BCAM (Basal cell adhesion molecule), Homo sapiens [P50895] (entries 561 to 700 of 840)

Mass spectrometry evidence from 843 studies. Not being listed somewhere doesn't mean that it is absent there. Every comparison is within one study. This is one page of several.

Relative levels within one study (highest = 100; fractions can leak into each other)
• A431 cells 100, NCI-H2030 cells 64, LPS141 cells 63, MCF7 cells 36, down to BLM cells 6
• SW1990 cells 100, Panc 10.05 cells 34, PANC-1 cells 22, MIA PaCa-2 cells 21, down to AsPC-1 cells 1
• HepG2 cells 100, U2OS cells 21, A549 cells 14, LNCaP cells 8, down to K562 cells 1
• Huh7 cells 100, SNU-182 cells 94, Hep3B cells 66, HepG2 cells 43, down to HuH-1 cells 1
• NCI-H1975 cells culture medium 100, NCI-H23 cells culture medium 33, NCI-H1437 cells culture medium 7
• astrocytes 100, GIN31 cells 25, GIN8 cells 22, GIN28 cells 18
• astrocytes membranes 100, GIN28 cells membranes 26, GIN31 cells membranes 25, GIN8 cells membranes 20
• KURAMOCHI cells 100, OVSAHO cells 14, NIH:OVCAR-3 cells 9, CaOV3 cells 7, down to JHOC-5 cells 1
• MDA-MB-231 cells 100, BT-549 cells 65, MCF10A cells 2
• fractions of aorta: anion exchange early peak 100, anion exchange late peak 75, whole extract 17

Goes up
• human A375 melanoma cells | vemurafenib (24 h) vs untreated | 2× (n=3)
• BRAF-inhibitor-resistant human A375R melanoma cells selected with PLX4032 vs human A375 melanoma cells | BRAF-inhibitor-resistant A375R vs parental A375, both DMSO-treated | 2.1× (n=4)
• human A431 epidermoid carcinoma cells | gefitinib (48 h) vs untreated, both with control siRNA | 1.3× (n=3)
• human A431 epidermoid carcinoma cells | gefitinib (48 h) vs untreated, both with BCL6 siRNA | 1.3× (n=3)
• primary human brain astrocytes cultured from healthy cortical tissue | HIV-1 and SARS-CoV-2 co-infection vs mock | 1.5× (n=3)
• large extracellular vesicles isolated from blood plasma of healthy adults | 7 days storage vs immediate processing, citrate tube | 17× (n=3)
• human bone marrow reticulocytes vs human circulating reticulocytes isolated from peripheral blood | bone marrow (immature) reticulocytes vs circulating reticulocytes | 1.8× (n=4)
• primary human brain microvascular endothelial cells | paraquat (100 µM, 24 h) vs untreated | quantified only in paraquat (n=3)
• primary normal human bronchial epithelial cells (NHBE) grown in culture | DZNep vs vehicle, SARS-CoV infected | 1.8× (n=6)
• human BT-549 breast cancer cells vs human MCF-10A breast epithelial cells | BT-549 triple-negative breast cancer cells vs non-tumorigenic MCF-10A cells | 8.5× (n=9)
• human C3A hepatocellular carcinoma cells | 3D culture vs 2D culture | 2.2× (n=3)
• human Calu-3 lung adenocarcinoma cells | ancestral SARS-CoV-2 (7 days) vs UV-inactivated ancestral virus | 1.6× (n=3)
• human Calu-3 lung adenocarcinoma cells | ancestral SARS-CoV-2 (7 days) vs not infected | 1.5× (n=3)
• human Calu-3 lung adenocarcinoma cells | alpha variant SARS-CoV-2 (7 days) vs not infected | 1.5× (n=3)
• cultured human cells (FamC set) | Torin vs DMSO | 1.4× (n=4)
• cultured human cells (FamB set) | Torin vs DMSO | 1.4× (n=4)
• cultured human cells | STM METTL3 inhibitor vs DMSO | 1.5× (n=4)
• human neural stem cells differentiated in culture for 14 days vs human neural stem cells in culture | 14 days of differentiation (PBS) vs undifferentiated | 1.8× (n=3)
• embryoid bodies differentiated from human HS980 embryonic stem cells vs human HS980 embryonic stem cells | embryoid body differentiation vs undifferentiated stem cells | 1.8× (n=3)
• FACS-sorted erythroid cells from in vitro differentiation of human CD34+ hematopoietic stem and progenitor cells | polychromatophilic stage vs late basophilic stage | 5.6× (n=4)
• FACS-sorted erythroid cells from in vitro differentiation of human CD34+ hematopoietic stem and progenitor cells | orthochromatic stage vs polychromatophilic stage | 2× (n=4)
• esophageal biopsies from humans | Barrett's esophagus vs normal esophagus | 2.2× (n=5)
• laser-microdissected epithelial cells from human fallopian tube lesions and high-grade serous carcinoma | STIL vs FOXJ1-negative epithelium | 1.8× (n=8)
• laser-microdissected epithelial cells from human fallopian tube lesions and high-grade serous carcinoma | invasive carcinoma vs FOXJ1-negative epithelium | 4.6× (n=6)
• patient-derived GNS166 glioma stem cells | 5 µM DDI199 (48 h) vs untreated | 2.7× (n=3)
• patient-derived GNS166 glioma stem cells cultured as adherent neural stem cell cultures | 5 µM FRB44 vs untreated | 1.8× (n=4)
• patient-derived GNS166 glioma stem cells cultured as adherent neural stem cell cultures | 5 µM FRB56 vs untreated | 1.9× (n=4)
• human Hap1 cells | chloroquine vs untreated | 1.4× (n=2)
• human HCC827 lung adenocarcinoma cells | gefitinib-resistant HCC827/GR vs parental HCC827 | 1.7× (n=3)
• human HEK293 cells | ATP5F1B knockout vs wild type | 1.8× (n=3)
• human HEK293 cells | SDHA knockout vs control | 1.9× (n=3)
• human HEK293T cells | chronic heat stress 39 °C for 4 days vs 37 °C, wild type | 1.6× (n=3)
• human HEK293T cells | chronic heat stress 39 °C for 4 days vs 37 °C, Hsp90α knockout | 1.8× (n=3)
• human Hep3B hepatoma cells with endogenous PNPLA3 (HiBiT-tagged) | PNPLA3-I148M vs wild-type PNPLA3 | 1.3× (n=8)
• human induced pluripotent stem cells undergoing hepatogenic differentiation | day 12 of hepatogenic differentiation vs day 0 undifferentiated | 6.4× (n=4)
• human induced pluripotent stem cells undergoing hepatogenic differentiation | day 12 of HC3X differentiation vs day 0 undifferentiated | 7.7× (n=4)
• human embryonic stem cell-derived skeletal muscle myotubes (GENEA016 line) differentiated in culture | follistatin vs untreated | 1.8× (n=3)
• human HT29 colorectal cancer cells | PHD2 and GSTP1 double knockout vs control | 2.7× (n=3)
• proliferative early-passage human IMR90 lung fibroblasts | serum starvation (0.01% FBS, 1 day) vs complete medium | 1.9× (n=3)
• induced hepatocytes differentiated from human iPSCs in culture vs human induced pluripotent stem cells | induced hepatocytes vs iPSCs, both control | 2.9× (n=5)
• day-12 induced neurons derived from human H9 embryonic stem cells | ATG12 knockout vs wild type | 1.4× (n=3)
• human iPSC-derived NGN2-induced glial-free excitatory neurons (igNeurons) differentiated from iPSCs | day 40 neurons vs undifferentiated iPSCs | 1.5× (n=3)
• human induced pluripotent stem cells 201B7 vs human dermal fibroblasts HDF1388 in culture | iPSC 201B7 vs parental dermal fibroblasts | 14× (n=3)
• human iPSC-derived cardiomyocytes | day 60 vs day 5 of maturation, wild type | 8.5× (n=3)
• human iPSC-derived cardiomyocytes | day 60 vs day 5 of maturation, cTnC D65A mutant | 13× (n=3)
• human induced pluripotent stem cells differentiated into keratinocytes in culture | day 17 of differentiation vs day 0 | 3.4× (n=5)
• human NGN3-inducible iPSC-derived neurons (NGN3m line) differentiated in culture | day 5 vs day 0 of doxycycline-induced NGN3 differentiation | 2.7× (n=3)
• human NGN3-inducible iPSC-derived neurons (NGN3m line) differentiated in culture | day 5 vs day 3 of doxycycline-induced NGN3 differentiation | 19× (n=3)
• human Ff-I01 iPSCs differentiated into hepatocyte-like cells in 2D culture | day 11 of differentiation vs day 0 iPSCs | 4× (n=3)
• human Ff-I01 iPSCs differentiated into hepatocyte-like cells in 2D culture | day 13 of differentiation vs day 0 iPSCs | 11× (n=3)
• human Ff-I01 iPSCs differentiated into hepatocyte-like cells in 2D culture | day 17 of differentiation vs day 0 iPSCs | 15× (n=2)
• human Ff-I01 iPSCs differentiated into hepatocyte-like cells in 2D culture | day 21 of differentiation vs day 0 iPSCs | 4× (n=3)
• immortalized human KM155C25 skeletal muscle satellite cells | differentiation day 1 (24 h) vs proliferating myoblasts (day -1) | 1.6× (n=3)
• immortalized human KM155C25 skeletal muscle satellite cells | differentiation day 2 (48 h) vs proliferating myoblasts (day -1) | 2.8× (n=3)
• immortalized human KM155C25 skeletal muscle satellite cells | differentiation day 3 (72 h) vs proliferating myoblasts (day -1) | 4.4× (n=3)
• immortalized human KM155C25 skeletal muscle satellite cells | differentiation day 4 (96 h) vs proliferating myoblasts (day -1) | 5.1× (n=3)
• liver tissue from patients with hepatocellular carcinoma | hepatocellular carcinoma tumor vs adjacent non-tumor tissue | 2.4× (n=124)
• formalin-fixed paraffin-embedded liver tissue from patients with hepatocellular carcinoma | lymphocyte-rich hepatocellular carcinoma vs adjacent normal tissue | 1.9× (n=13)
• RIPA-soluble protein fraction of human liver tissue | severe alcohol-related hepatitis vs healthy liver | 1.7× (n=11)
• human MCF-7 breast cancer cells FACS-sorted from 3D spheroids | co-culture with neural progenitor cells vs spheroids alone | 2× (n=4)
• human MCF7 breast cancer cells | long-term estrogen-deprived (LTED) vs parental, both serum-starved and unstimulated | 4.2× (n=3)
• human MCF7 breast cancer cells | tamoxifen-resistant (TAMR) vs parental, both serum-starved and unstimulated | 2× (n=3)
• human MCF7 breast cancer cells | long-term estrogen-deprived (LTED) cells in their own estrogen-free medium vs parental cells in normal medium | 4.9× (n=3)
• human MCF7 breast cancer cells | tamoxifen-resistant (TAMR) cells with 4-hydroxytamoxifen vs parental cells in normal medium | 2.1× (n=3)
• human MCF7 breast cancer cells | long-term estrogen deprivation vs parental regular medium | 5.1× (n=3)
• human MDA-MB-231 breast cancer cells | NEDD4 siRNA knockdown vs control siRNA | 2× (n=3)
• human MDA-MB-231 breast cancer cells vs human MCF-10A breast epithelial cells | MDA-MB-231 triple-negative breast cancer cells vs non-tumorigenic MCF-10A cells | 46× (n=9)
• human MEG-01 megakaryoblastic cells | wild-type FLI1 overexpression vs empty vector | 1.6× (n=4)
• immortalized human skeletal muscle cells (7304.1 line) in differentiation medium vs immortalized human skeletal muscle cells (7304.1 line) in proliferation medium | differentiation medium vs proliferation medium | quantified only in differentiated control (n=3)
• formalin-fixed paraffin-embedded pancreas tissue from people | acinar cell carcinoma vs normal | 2.6× (n=9)
• formalin-fixed paraffin-embedded pancreas tissue from people | pancreatoblastoma vs normal | 2.5× (n=9)
• human pancreatic ductal adenocarcinoma cells | sotorasib (3 days) vs DMSO | 2.3× (n=3)
• human PaTu-8988T pancreatic cancer cells | 500 nM brequinar (24 h) vs DMSO | 1.3× (n=3)
• human PaTu-8988T pancreatic cancer cells | 5 uM brequinar (24 h) vs DMSO | 2× (n=3)
• prostate tissue from men after radical prostatectomy | prostate cancer (all five grades pooled) vs benign prostatic hyperplasia | 2.8× (n=5)
• human RD embryonal rhabdomyosarcoma cells | STAU1 knockdown vs control | 1.8× (n=3)
• human ReNcell neural stem cells differentiated into neurons | day 8 vs day 0 of neuronal induction, 2D culture | 1.5× (n=2)
• human ReNcell neural stem cells differentiated into neurons | day 18 vs day 0 of neuronal induction, 2D culture | 1.5× (n=2)
• human ReNcell neural stem cells differentiated into neurons | day 3 vs day 0 of neuronal induction, 3D culture | 1.9× (n=2)
• human ReNcell neural stem cells differentiated into neurons | day 8 vs day 0 of neuronal induction, 3D culture | 1.9× (n=2)
• human ReNcell neural stem cells differentiated into neurons | day 18 vs day 0 of neuronal induction, 3D culture | 1.9× (n=2)
• human RKO colon carcinoma cells | vemurafenib-resistant vs vemurafenib-sensitive parental cells | 2.1× (n=7)
• human SH-SY5Y neuroblastoma cells | FT671 vs DMSO, undifferentiated | quantified only in Undiff FT671 (n=3)
• laser-microdissected grey matter of temporal cortex from human post-mortem brain | semantic dementia vs non-demented controls | 1.6× (n=22)
• post-mortem middle temporal lobe grey matter from human donors | early-onset Alzheimer's disease vs age-matched cognitively unimpaired younger controls | 1.7× (n=11)
• human naive pluripotent stem cells differentiated in 2D culture toward trophectoderm | 2% DMSO vs N2B27 medium without DMSO | 3.8×
• human U251 glioblastoma cells under continuous temozolomide treatment | temozolomide for 3 days vs untreated | 1.6× (n=5)
• human umbilical vein endothelial cells (HUVEC) cultured under flow or static conditions | laminar vs oscillatory shear stress | 2.4× (n=4)

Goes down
• human 22Rv1 prostate cancer cells | PeS-9 (4 µM, 48 h) vs DMSO vehicle | 2.3× (n=3)
• human 22Rv1 prostate cancer cells vs human RWPE-1 benign prostate epithelial cells | 22Rv1 prostate cancer cells vs benign RWPE-1 cells, both in MEM | 11× (n=3)
• human A1847 ovarian cancer cells | dBET6-resistant vs parental | 6.4× (n=4)
• human A1847 ovarian cancer cells | thalidomide-degrader-resistant vs parental | 7.8× (n=4)
• human A375 melanoma cells | riboflavin-deficient vs 1 µM riboflavin medium, 144 h | 1.7× (n=5)
• human A375 melanoma cells | CR-1-31-B (10 nM, 36 h) vs DMSO | 1.6× (n=4)
• BRAF-inhibitor-resistant human A375R melanoma cells selected with PLX4032 | CR-1-31-B (10 nM, 36 h) vs DMSO | 2× (n=4)
• human A549 lung carcinoma cells (lysate) | actinomycin D + nutlin-3a vs untreated | 2.3× (n=3)
• adrenal gland tissue from children | adrenocortical tumour vs normal adrenal tissue | 2.9× (n=32)
• differentiated polarized monolayers of human ARPE-19 cells | LPS (24 h) vs untreated | 1.6× (n=3)
• human ASC/TERT1 adipose-derived mesenchymal stem cells carrying an empty vector | osteogenic induction for 14 days vs growth medium (day 0), mock control cells | 6.1× (n=3)
• human ASC/TERT1 adipose-derived mesenchymal stem cells carrying a control shRNA vector | osteogenic induction for 14 days vs growth medium (day 0), control shRNA cells | 7.3× (n=3)
• human bone marrow-derived mesenchymal stromal cells expanded in culture | adipogenic differentiation (14 days) vs undifferentiated | 5.1× (n=5)
• brain organoids derived from human induced pluripotent stem cells | prototypic OROV BeAn infection vs mock | 2.3× (n=3)
• surgically resected breast tissue from patients with triple-negative breast cancer | triple-negative breast tumor vs matched adjacent non-tumor tissue | 1.9× (n=9)
• brain microvessels isolated from post-mortem human cortex | development group (neonates and infants) vs children and adults | 2.7× (n=10)
• human cerebral organoids derived from stem cells | day 70 vs day 0 of differentiation | 1.9× (n=4)
• colon tissue of patients with metastatic colorectal cancer | primary colorectal carcinoma vs normal adjacent mucosa | 5.6× (n=4)
• colon tissue from colorectal cancer patients | colorectal cancer tumor vs adjacent normal tissue | 3.3× (n=45)
• 10-week cortical organoids differentiated from human induced pluripotent stem cells vs human induced pluripotent stem cells (UCLiOO017-A-1 line) | cortical organoids (IDMA medium) vs undifferentiated iPSCs | 20× (n=3)
• human CRL-1620 brain cancer cells | Plasmax vs DMEM culture medium | quantified only in DMEM (n=3)
• human CRL-1620 brain cancer cells | Plasmax vs EMEM culture medium | quantified only in EMEM (n=3)
• cultured human cells | covalent PIN1 inhibitor CL41 vs DMSO | 1.7× (n=2)
• cultured human cells | covalent PIN1 inhibitor CL71 vs DMSO | 1.6× (n=2)
• cultured human cells | covalent PIN1 inhibitor CL74 vs DMSO | 1.4× (n=2)
• cultured human cells | FBL knockdown vs scrambled control, 96 h | 1.3× (n=3)
• human neocortex-derived neuroepithelial stem cell cultures | 30 days of differentiation vs undifferentiated stem cells | 8.6× (n=3)
• human neocortex-derived neuroepithelial stem cell cultures | 60 days of differentiation vs undifferentiated stem cells | 7.1× (n=3)
• human neocortex-derived neuroepithelial stem cell cultures | 90 days of differentiation vs undifferentiated stem cells | 12× (n=3)
• human neocortex-derived neuroepithelial stem cell cultures | 120 days of differentiation vs undifferentiated stem cells | 4.9× (n=2)
• adipocytes differentiated in culture from stromal vascular fraction cells of human subcutaneous adipose tissue | rosiglitazone vs solvent control | 2.2× (n=7)
• embryoid bodies differentiated from human hi12 iPSCs vs human hi12 induced pluripotent stem cells | embryoid bodies vs iPSCs | 2.3× (n=3)
• microdissected parenchymal regions of pancreas from pancreatic ductal adenocarcinoma patients | neoplastic parenchyma vs histologically healthy acinar parenchyma | 7.4× (n=9)
• human HCT116 colorectal cancer cells | BRG1 knockout after 8 months vs early time point | 2.6× (n=2)
• human HCT-116 colon cancer cells | CB093 (24 h) vs DMSO | 1.6× (n=4)
• human HCT116 cells with auxin-inducible degron-tagged UPF1 | auxin-induced UPF1 depletion (24 h) vs DMSO | 1.8× (n=4)
• human HCT116 cells | indisulam (24 h) vs DMSO | 2.3× (n=6)
• human Flp-In T-REx HEK293 cells inducibly expressing V5-FLAG-tagged GCase or empty vector | L444P GCase overexpression vs empty vector | 1.3× (n=2)
• human HEK293 cells | BI03058451 (1 µM, 24 h) vs DMSO | 1.4× (n=3)
• human HEK293 cells | cycloheximide (100 µg/ml, 24 h) vs DMSO | 1.3× (n=3)
• human HEK293 cells | CC-885 (1 µM, 24 h) vs DMSO | 1.3× (n=3)
• human HEK293T cells | MG132 vs DMSO in complete medium | 1.6× (n=4)